# Kryptolebias marmoratus glucose-6-phosphate isomerase-like, partial (XP_017259474.1)

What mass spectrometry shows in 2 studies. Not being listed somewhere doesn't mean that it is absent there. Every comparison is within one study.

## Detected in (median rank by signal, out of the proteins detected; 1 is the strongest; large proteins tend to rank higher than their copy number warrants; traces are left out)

• brain; #98 of 810 (1 study)
• forebrain; #150 of 1200 (1 study)
• liver; #350 of 800 (1 study)